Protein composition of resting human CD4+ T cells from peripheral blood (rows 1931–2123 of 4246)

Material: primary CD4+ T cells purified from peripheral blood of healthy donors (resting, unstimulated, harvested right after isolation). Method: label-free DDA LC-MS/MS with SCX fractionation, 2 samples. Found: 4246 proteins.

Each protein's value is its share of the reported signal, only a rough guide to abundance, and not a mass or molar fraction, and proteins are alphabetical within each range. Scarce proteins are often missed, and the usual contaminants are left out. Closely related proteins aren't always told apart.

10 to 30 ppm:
gene_or_accession,name
ABCF3_HUMANATP-bindingcassettesub-family,ATP-binding cassette sub-family F member 3
ABRX2_HUMANBRISCcomplexsubunitAbraxas2,BRISC complex subunit Abraxas 2
ACAD9_HUMANAcyl-CoAdehydrogenasefamilyme,"Acyl-CoA dehydrogenase family member 9, mitochondrial"
ADPPT_HUMANL-aminoadipate-semialdehydede,L-aminoadipate-semialdehyde dehydrogenase-phosphopantetheinyl transferase
ADRM1_HUMANProteasomalubiquitinreceptorA,Proteasomal ubiquitin receptor ADRM1
AKP8L_HUMANA-kinaseanchorprotein8-like,A-kinase anchor protein 8-like
AMPD3_HUMANAMPdeaminase3,AMP deaminase 3
Anamorsin,
ARI1_HUMANE3ubiquitin-proteinligaseARIH1,E3 ubiquitin-protein ligase ARIH1
ARRB1_HUMANBeta-arrestin-1,Beta-arrestin-1
ASCC3_HUMANActivatingsignalcointegrator1,Activating signal cointegrator 1 complex subunit 3
AT2L2_HUMAN5-phosphohydroxy-L-lysinephos,5-phosphohydroxy-L-lysine phospho-lyase
ATG3_HUMANUbiquitin-like-conjugatingenzy,Ubiquitin-like-conjugating enzyme ATG3
B2L13_HUMANBcl-2-likeprotein13,Bcl-2-like protein 13
BAX_HUMANApoptosisregulatorBAX,Apoptosis regulator BAX
BD1L1_HUMANBiorientationofchromosomesinc,Biorientation of chromosomes in cell division protein 1-like 1
BT3A3_HUMANButyrophilinsubfamily3memberA,Butyrophilin subfamily 3 member A3
C560_HUMANSuccinatedehydrogenasecytochro,"Succinate dehydrogenase cytochrome b560 subunit, mitochondrial"
CAPAM_HUMANmRNA(2'-O-methyladenosine-N(6,mRNA (2-O-methyladenosine-N(6)-)-methyltransferase
CBR4_HUMANCarbonylreductasefamilymember4,Carbonyl reductase family member 4
CCD47_HUMANCoiled-coildomain-containingp,Coiled-coil domain-containing protein 47
CD7_HUMANT-cellantigenCD7,T-cell antigen CD7
CDS2_HUMANPhosphatidatecytidylyltransfer,Phosphatidate cytidylyltransferase 2
CEBPZ_HUMANCCAAT/enhancer-bindingprotein,CCAAT/enhancer-binding protein zeta
CFA20_HUMANCilia-andflagella-associatedp,Cilia- and flagella-associated protein 20
CG050_HUMANUncharacterizedproteinC7orf50,Uncharacterized protein C7orf50
CHM2A_HUMANChargedmultivesicularbodyprot,Charged multivesicular body protein 2a
CLCA_HUMANClathrinlightchainA,Clathrin light chain A
COMT_HUMANCatecholO-methyltransferase,Catechol O-methyltransferase
CP20A_HUMANCytochromeP45020A1,Cytochrome P450 20A1
CPPED_HUMANSerine/threonine-proteinphosp,Serine/threonine-protein phosphatase CPPED1
CTR9_HUMANRNApolymerase-associatedprotei,RNA polymerase-associated protein CTR9 homolog
Cullin-1,
Cullin-4A,
Cullin-5,
CXXC1_HUMANCXXC-typezincfingerprotein1,CXXC-type zinc finger protein 1
CYBC1_HUMANCytochromeb-245chaperone1,Cytochrome b-245 chaperone 1
DCNL1_HUMANDCN1-likeprotein1,DCN1-like protein 1
DCUP_HUMANUroporphyrinogendecarboxylase,Uroporphyrinogen decarboxylase
DD19B_HUMANATP-dependentRNAhelicaseDDX19,ATP-dependent RNA helicase DDX19B
DGUOK_HUMANDeoxyguanosinekinase,"Deoxyguanosine kinase, mitochondrial"
DHSO_HUMANSorbitoldehydrogenase,Sorbitol dehydrogenase
DJC13_HUMANDnaJhomologsubfamilyCmember13,DnaJ homolog subfamily C member 13
DLRB1_HUMANDyneinlightchainroadblock-typ,Dynein light chain roadblock-type 1
DNJA3_HUMANDnaJhomologsubfamilyAmember3,"DnaJ homolog subfamily A member 3, mitochondrial"
DNJC7_HUMANDnaJhomologsubfamilyCmember7,DnaJ homolog subfamily C member 7
DPOD1_HUMANDNApolymerasedeltacatalyticsu,DNA polymerase delta catalytic subunit
DPY30_HUMANProteindpy-30homolog,Protein dpy-30 homolog
DRG1_HUMANDevelopmentally-regulatedGTP-b,Developmentally-regulated GTP-binding protein 1
EFGM_HUMANElongationfactorG,"Elongation factor G, mitochondrial"
EH1L1_HUMANEHdomain-bindingprotein1-like,EH domain-binding protein 1-like protein 1
EPS15_HUMANEpidermalgrowthfactorreceptor,Epidermal growth factor receptor substrate 15
ERGI1_HUMANEndoplasmicreticulum-Golgiint,Endoplasmic reticulum-Golgi intermediate compartment protein 1
ETS1_HUMANProteinC-ets-1,Protein C-ets-1
EXOS1_HUMANExosomecomplexcomponentCSL4,Exosome complex component CSL4
EXOS3_HUMANExosomecomplexcomponentRRP40,Exosome complex component RRP40
EXOS4_HUMANExosomecomplexcomponentRRP41,Exosome complex component RRP41
EXOS5_HUMANExosomecomplexcomponentRRP46,Exosome complex component RRP46
EXOS6_HUMANExosomecomplexcomponentMTR3,Exosome complex component MTR3
Exportin-T,
FACE1_HUMANCAAXprenylprotease1homolog,CAAX prenyl protease 1 homolog
FAHD1_HUMANAcylpyruvaseFAHD1,"Acylpyruvase FAHD1, mitochondrial"
FIP1_HUMANPre-mRNA3'-end-processingfacto,Pre-mRNA 3-end-processing factor FIP1
FKBP8_HUMANPeptidyl-prolylcis-transisome,Peptidyl-prolyl cis-trans isomerase FKBP8
FTO_HUMANAlpha-ketoglutarate-dependentdi,Alpha-ketoglutarate-dependent dioxygenase FTO
FWCH2_HUMANFLYWCHfamilymember2,FLYWCH family member 2
GAK_HUMANCyclin-G-associatedkinase,Cyclin-G-associated kinase
GAPD1_HUMANGTPase-activatingproteinandVP,GTPase-activating protein and VPS9 domain-containing protein 1
GMDS_HUMANGDP-mannose4,"GDP-mannose 4,6 dehydratase"
GPD1L_HUMANGlycerol-3-phosphatedehydroge,Glycerol-3-phosphate dehydrogenase 1-like protein
GPSM3_HUMANG-protein-signalingmodulator3,G-protein-signaling modulator 3
Grancalcin,
H3BN98,40S ribosomal protein S15a
HBB_HUMANHemoglobinsubunitbeta,Hemoglobin subunit beta
HDHD5_HUMANHaloaciddehalogenase-likehydr,Haloacid dehalogenase-like hydrolase domain-containing 5
HEAT1_HUMANHEATrepeat-containingprotein1,HEAT repeat-containing protein 1
HMGCL_HUMANHydroxymethylglutaryl-CoAlyas,"Hydroxymethylglutaryl-CoA lyase, mitochondrial"
HYPK_HUMANHuntingtin-interactingproteinK,Huntingtin-interacting protein K
ICEF1_HUMANInteractorproteinforcytohesin,Interactor protein for cytohesin exchange factors 1
IFIX_HUMANPyrinandHINdomain-containingpr,Pyrin and HIN domain-containing protein 1
IN35_HUMANInterferon-induced35kDaprotein,Interferon-induced 35 kDa protein
IRF3_HUMANInterferonregulatoryfactor3,Interferon regulatory factor 3
ITPA_HUMANInosinetriphosphatepyrophospha,Inosine triphosphate pyrophosphatase
JAK1_HUMANTyrosine-proteinkinaseJAK1,Tyrosine-protein kinase JAK1
KAPCB_HUMANcAMP-dependentproteinkinaseca,cAMP-dependent protein kinase catalytic subunit beta
KLC1_HUMANKinesinlightchain1,Kinesin light chain 1
KPCT_HUMANProteinkinaseCthetatype,Protein kinase C theta type
KRI1_HUMANProteinKRI1homolog,Protein KRI1 homolog
LACTB_HUMANSerinebeta-lactamase-likeprot,"Serine beta-lactamase-like protein LACTB, mitochondrial"
LEMD2_HUMANLEMdomain-containingprotein2,LEM domain-containing protein 2
LRC40_HUMANLeucine-richrepeat-containing,Leucine-rich repeat-containing protein 40
LRCH3_HUMANLeucine-richrepeatandcalponin,Leucine-rich repeat and calponin homology domain-containing protein 3
LTOR3_HUMANRagulatorcomplexproteinLAMTOR,Ragulator complex protein LAMTOR3
LZIC_HUMANProteinLZIC,Protein LZIC
M4K1_HUMANMitogen-activatedproteinkinase,Mitogen-activated protein kinase kinase kinase kinase 1
MA7D1_HUMANMAP7domain-containingprotein1,MAP7 domain-containing protein 1
MBD2_HUMANMethyl-CpG-bindingdomainprotei,Methyl-CpG-binding domain protein 2
MCM5_HUMANDNAreplicationlicensingfactorM,DNA replication licensing factor MCM5
MEP50_HUMANMethylosomeprotein50,Methylosome protein 50
MFS10_HUMANMajorfacilitatorsuperfamilydo,Major facilitator superfamily domain-containing protein 10
MIRO2_HUMANMitochondrialRhoGTPase2,Mitochondrial Rho GTPase 2
MK13_HUMANMitogen-activatedproteinkinase,Mitogen-activated protein kinase 13
MK15_HUMANMitogen-activatedproteinkinase,Mitogen-activated protein kinase 15
MK67I_HUMANMKI67FHAdomain-interactingnuc,MKI67 FHA domain-interacting nucleolar phosphoprotein
MMS19_HUMANMMS19nucleotideexcisionrepair,MMS19 nucleotide excision repair protein homolog
MTA70_HUMANN6-adenosine-methyltransferas,N6-adenosine-methyltransferase catalytic subunit
MTNB_HUMANMethylthioribulose-1-phosphate,Methylthioribulose-1-phosphate dehydratase
NAAA_HUMANN-acylethanolamine-hydrolyzing,N-acylethanolamine-hydrolyzing acid amidase
NCOR1_HUMANNuclearreceptorcorepressor1,Nuclear receptor corepressor 1
NCPR_HUMANNADPH--cytochromeP450reductase,NADPH--cytochrome P450 reductase
NDUA2_HUMANNADHdehydrogenase[ubiquinone],NADH dehydrogenase [ubiquinone] 1 alpha subcomplex subunit 2
NDUB6_HUMANNADHdehydrogenase[ubiquinone],NADH dehydrogenase [ubiquinone] 1 beta subcomplex subunit 6
NDUBB_HUMANNADHdehydrogenase[ubiquinone],"NADH dehydrogenase [ubiquinone] 1 beta subcomplex subunit 11, mitochondrial"
NDUF4_HUMANNADHdehydrogenase[ubiquinone],NADH dehydrogenase [ubiquinone] 1 alpha subcomplex assembly factor 4
NEP1_HUMANRibosomalRNAsmallsubunitmethyl,Ribosomal RNA small subunit methyltransferase NEP1
NFYC_HUMANNucleartranscriptionfactorYsub,Nuclear transcription factor Y subunit gamma
NOMO1_HUMANNodalmodulator1,Nodal modulator 1
NSUN5_HUMANProbable28SrRNA(cytosine-C(5),Probable 28S rRNA (cytosine-C(5))-methyltransferase
NUCB2_HUMANNucleobindin-2,Nucleobindin-2
NUP35_HUMANNucleoporinNUP35,Nucleoporin NUP35
ODPX_HUMANPyruvatedehydrogenaseproteinXc,"Pyruvate dehydrogenase protein X component, mitochondrial"
P4R3A_HUMANSerine/threonine-proteinphosp,Serine/threonine-protein phosphatase 4 regulatory subunit 3A
PANK4_HUMANPantothenatekinase4,Pantothenate kinase 4
PAPOA_HUMANPoly(A)polymerasealpha,Poly(A) polymerase alpha
PCID2_HUMANPCIdomain-containingprotein2,PCI domain-containing protein 2
PCP_HUMANLysosomalPro-Xcarboxypeptidase,Lysosomal Pro-X carboxypeptidase
PESC_HUMANPescadillohomolog,Pescadillo homolog
PFD6_HUMANPrefoldinsubunit6,Prefoldin subunit 6
PHC2_HUMANPolyhomeotic-likeprotein2,Polyhomeotic-like protein 2
PIN1_HUMANPeptidyl-prolylcis-transisomer,Peptidyl-prolyl cis-trans isomerase NIMA-interacting 1
PP1G_HUMANSerine/threonine-proteinphosph,Serine/threonine-protein phosphatase PP1-gamma catalytic subunit
PP1RB_HUMANE3ubiquitin-proteinligasePPP1,E3 ubiquitin-protein ligase PPP1R11
PP4C_HUMANSerine/threonine-proteinphosph,Serine/threonine-protein phosphatase 4 catalytic subunit
PPID_HUMANPeptidyl-prolylcis-transisomer,Peptidyl-prolyl cis-trans isomerase D
PPM1B_HUMANProteinphosphatase1B,Protein phosphatase 1B
PPME1_HUMANProteinphosphatasemethylester,Protein phosphatase methylesterase 1
PPP5_HUMANSerine/threonine-proteinphosph,Serine/threonine-protein phosphatase 5
PR38A_HUMANPre-mRNA-splicingfactor38A,Pre-mRNA-splicing factor 38A
PTER_HUMANPhosphotriesterase-relatedprot,Phosphotriesterase-related protein
PTRD1_HUMANPutativepeptidyl-tRNAhydrolas,Putative peptidyl-tRNA hydrolase PTRHD1
PYRD_HUMANDihydroorotatedehydrogenase(qu,"Dihydroorotate dehydrogenase (quinone), mitochondrial"
RAB18_HUMANRas-relatedproteinRab-18,Ras-related protein Rab-18
RAB5B_HUMANRas-relatedproteinRab-5B,Ras-related protein Rab-5B
RIPK1_HUMANReceptor-interactingserine/th,Receptor-interacting serine/threonine-protein kinase 1
RL36A_HUMAN60SribosomalproteinL36a,60S ribosomal protein L36a
RMXL1_HUMANRNAbindingmotifprotein,"RNA binding motif protein, X-linked-like-1"
RPAB1_HUMANDNA-directedRNApolymerasesI,"DNA-directed RNA polymerases I, II, and III subunit RPABC1"
RPB3_HUMANDNA-directedRNApolymeraseIIsub,DNA-directed RNA polymerase II subunit RPB3
RPF2_HUMANRibosomeproductionfactor2homol,Ribosome production factor 2 homolog
RRP1B_HUMANRibosomalRNAprocessingprotein,Ribosomal RNA processing protein 1 homolog B
RRP7A_HUMANRibosomalRNA-processingprotei,Ribosomal RNA-processing protein 7 homolog A
RSU1_HUMANRassuppressorprotein1,Ras suppressor protein 1
SAMN1_HUMANSAMdomain-containingproteinSA,SAM domain-containing protein SAMSN-1
SCO1_HUMANProteinSCO1homolog,"Protein SCO1 homolog, mitochondrial"
Septin-11,
SIT1_HUMANSignalingthreshold-regulatingt,Signaling threshold-regulating transmembrane adapter 1
SKIV2_HUMANHelicaseSKI2W,Helicase SKI2W
SNX5_HUMANSortingnexin-5,Sorting nexin-5
SPF30_HUMANSurvivalofmotorneuron-related,Survival of motor neuron-related-splicing factor 30
SSRA_HUMANTranslocon-associatedproteinsu,Translocon-associated protein subunit alpha
STAT2_HUMANSignaltransducerandactivatoro,Signal transducer and activator of transcription 2
SUMF2_HUMANInactiveC-alpha-formylglycine,Inactive C-alpha-formylglycine-generating enzyme 2
TBG1_HUMANTubulingamma-1chain,Tubulin gamma-1 chain
TCPR1_HUMANTectoninbeta-propellerrepeat-,Tectonin beta-propeller repeat-containing protein 1
TDIF2_HUMANDeoxynucleotidyltransferasete,Deoxynucleotidyltransferase terminal-interacting protein 2
TERF2_HUMANTelomericrepeat-bindingfactor,Telomeric repeat-binding factor 2
THOC1_HUMANTHOcomplexsubunit1,THO complex subunit 1
THOC5_HUMANTHOcomplexsubunit5homolog,THO complex subunit 5 homolog
TIA1_HUMANNucleolysinTIA-1isoformp40,Nucleolysin TIA-1 isoform p40
TIM10_HUMANMitochondrialimportinnermembr,Mitochondrial import inner membrane translocase subunit Tim10
TIM50_HUMANMitochondrialimportinnermembr,Mitochondrial import inner membrane translocase subunit TIM50
TM10C_HUMANtRNAmethyltransferase10homolo,tRNA methyltransferase 10 homolog C
TMX3_HUMANProteindisulfide-isomeraseTMX3,Protein disulfide-isomerase TMX3
TPPC8_HUMANTraffickingproteinparticlecom,Trafficking protein particle complex subunit 8
TRA2A_HUMANTransformer-2proteinhomologal,Transformer-2 protein homolog alpha
TRAF1_HUMANTNFreceptor-associatedfactor1,TNF receptor-associated factor 1
TRIM4_HUMANE3ubiquitin-proteinligaseTRIM,E3 ubiquitin-protein ligase TRIM4
TRIPC_HUMANE3ubiquitin-proteinligaseTRIP,E3 ubiquitin-protein ligase TRIP12
TRXR2_HUMANThioredoxinreductase2,"Thioredoxin reductase 2, mitochondrial"
TTC37_HUMANTetratricopeptiderepeatprotei,Tetratricopeptide repeat protein 37
TXND5_HUMANThioredoxindomain-containingp,Thioredoxin domain-containing protein 5
U3KQF4,E3 ubiquitin-protein ligase RNF126
UBA7_HUMANUbiquitin-likemodifier-activat,Ubiquitin-like modifier-activating enzyme 7
UBS3A_HUMANUbiquitin-associatedandSH3dom,Ubiquitin-associated and SH3 domain-containing protein A
UT14A_HUMANU3smallnucleolarRNA-associate,U3 small nucleolar RNA-associated protein 14 homolog A
UTP20_HUMANSmallsubunitprocessomecompone,Small subunit processome component 20 homolog
Vigilin,
VPS11_HUMANVacuolarproteinsorting-associ,Vacuolar protein sorting-associated protein 11 homolog
WDR43_HUMANWDrepeat-containingprotein43,WD repeat-containing protein 43
XPP1_HUMANXaa-Proaminopeptidase1,Xaa-Pro aminopeptidase 1
XRCC1_HUMANDNArepairproteinXRCC1,DNA repair protein XRCC1
ZC11A_HUMANZincfingerCCCHdomain-containi,Zinc finger CCCH domain-containing protein 11A
ZFR_HUMANZincfingerRNA-bindingprotein,Zinc finger RNA-binding protein